**Pancreatic alpha-amylase (AMY2), Sus scrofa [P00690]**

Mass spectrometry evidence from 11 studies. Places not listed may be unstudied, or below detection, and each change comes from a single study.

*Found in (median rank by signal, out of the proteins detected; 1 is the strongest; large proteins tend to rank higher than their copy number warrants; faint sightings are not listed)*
pancreas | rank 72 of 6500 (2 studies, 5 to 140)
ileal contents | rank 61 of 270 (1 study)
blood plasma | rank 200 of 1000 (1 study)
blood serum | rank 190 of 320 (1 study)
cerebrospinal fluid | rank 340 of 740 (1 study)
sperm | rank 600 of 1800 (1 study)
fermented sausage (Sus scrofa with Lactococcus lactis) | rank 900 of 1900 (1 study)
IPEC-J2 cells | rank 1200 of 2000 (1 study)
IPEC-J2 cells (Sus scrofa with Salmonella enterica) | rank 1400 of 2100 (1 study)
granulosa cells | rank 2200 of 4300 (1 study)

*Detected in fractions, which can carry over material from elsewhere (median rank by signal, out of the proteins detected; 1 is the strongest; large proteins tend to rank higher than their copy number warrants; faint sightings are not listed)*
blood plasma, depleted of abundant proteins | rank 180 of 1100 (1 study)